# ACADL (Long-chain specific acyl-CoA dehydrogenase, mitochondrial), Sus scrofa

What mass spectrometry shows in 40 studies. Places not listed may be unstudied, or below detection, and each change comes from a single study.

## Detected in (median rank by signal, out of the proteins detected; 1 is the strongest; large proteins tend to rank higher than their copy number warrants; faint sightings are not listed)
* left ventricle: rank 66 of 5000 (1 study)
* right ventricle: rank 92 of 5000 (1 study)
* left atrium: rank 110 of 5200 (1 study)
* right atrium: rank 120 of 5200 (1 study)
* heart left ventricle: rank 84 of 2400 (2 studies, 69 to 98)
* longissimus dorsi muscle: rank 150 of 5100 (1 study)
* kidney: rank 150 of 3300 (1 study)
* heart: rank 110 of 1400 (1 study)
* heart: rank 150 of 1700 (3 studies, 98 to 160)
* skeletal muscle (thigh): rank 230 of 1700 (1 study)
* liver: rank 230 of 1500 (1 study)
* skeletal muscle (upper arm): rank 240 of 1600 (1 study)
* skeletal muscle: rank 270 of 1800 (4 studies, 230 to 370)
* fermented sausage (Sus scrofa with Lactococcus lactis): rank 290 of 1900 (1 study)
* ileum: rank 390 of 3300 (1 study)
* stomach pylorus: rank 450 of 3000 (1 study)
* monocyte-derived macrophages: rank 110 of 170 (1 study)
* anterior pituitary cells: rank 680 of 6400 (1 study)
* monocyte-derived macrophages (Sus scrofa with African swine fever virus): rank 140 of 270 (1 study)
* monocyte-derived macrophages (Sus scrofa with Suid alphaherpesvirus 1): rank 120 of 200 (1 study)
* artery: rank 410 of 2100 (1 study)
* duodenum: rank 530 of 3500 (1 study)
* liver: rank 550 of 3700 (2 studies, 360 to 740)
* sperm: rank 410 of 1700 (1 study)
* granulosa cells: rank 620 of 3700 (2 studies, 490 to 740)
* vocal fold: rank 420 of 1600 (1 study)
* jejunum: rank 400 of 1300 (1 study)
* biceps femoris muscle: rank 350 of 910 (1 study)
* cerebral cortex: rank 780 of 4600 (1 study)
* jejunum: rank 690 of 3500 (1 study)
* triceps brachii muscle: rank 370 of 950 (1 study)
* breast: rank 570 of 2200 (1 study)
* peripheral blood mononuclear cells: rank 700 of 2800 (1 study)
* caudate nucleus: rank 960 of 5100 (1 study)
* lung: rank 720 of 2800 (2 studies, 440 to 1000)
* stomach fundus: rank 710 of 2400 (1 study)
* endometrium: rank 1100 of 5100 (1 study)
* glomerulus: rank 560 of 1400 (1 study)
* sperm: rank 720 of 1800 (1 study)
* airway leukocytes: rank 860 of 2400 (1 study)
* pancreas: rank 1500 of 6500 (2 studies, 910 to 2000)
* skeletal muscle: rank 540 of 780 (1 study)
* muscle satellite cells: rank 1100 of 2700 (1 study)
* lung: rank 1400 of 4200 (2 studies, 1100 to 1700)
* lung lower lobe: rank 1200 of 3200 (1 study)
* lung upper lobe: rank 1200 of 2900 (1 study)
* WSL cells: rank 1300 of 3300 (2 studies, 790 to 1700)
* jejunum (Sus scrofa domesticus with Porcine epidemic diarrhea virus): rank 780 of 1300 (1 study)
* distal colon: rank 1600 of 3200 (1 study)
* pancreatic ductal organoids: rank 2800 of 8300 (1 study)
* cecum: rank 2000 of 3500 (1 study)
* adenohypophysis: rank 1800 of 2600 (1 study)
* proximal colon: rank 2400 of 3500 (1 study)

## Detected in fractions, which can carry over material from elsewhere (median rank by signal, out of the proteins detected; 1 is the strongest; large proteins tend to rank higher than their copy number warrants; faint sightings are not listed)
* artery, decellularized extracellular matrix: rank 500 of 2400 (1 study)

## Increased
* born to hyperglycemic mothers vs born to normoglycemic mothers, in liver of 3-day-old wild-type piglets: 1.5-fold (n=9)
* African swine fever virus infection (24 h) vs mock infection, in monocyte-derived macrophages differentiated in culture from blood of domestic pigs: 1.5-fold (n=3)
* differentiated vs proliferating, DMD, in satellite cells isolated from skeletal muscle of 3-day-old pigs and expanded in culture: 1.8-fold (n=4)

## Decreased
* PEDV infection vs uninfected control, in jejunum of 7-day-old piglets: 3-fold (n=7)
* 6 months vs 0 months old, large-body Lijiang pigs, in longissimus dorsi muscle of large-body Lijiang pigs: 2.1-fold (n=3)
* 6 months vs 0 months old, small-body Lijiang pigs, in longissimus dorsi muscle of small-body Lijiang pigs: 2.1-fold (n=3)
* DMD exon 52 deletion vs wild type, younger than 1 week, in skeletal muscle of domestic pigs: 1.7-fold (n=4)
* Duchenne muscular dystrophy model (DMD exon 52 deletion) vs wild type, in skeletal muscle (tibialis cranialis) of 3.5-month-old pigs: 2.6-fold (n=3)

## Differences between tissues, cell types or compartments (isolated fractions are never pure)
* jejunum vs proximal colon, in gastrointestinal mucus of adult pig: 1.7-fold higher (n=3)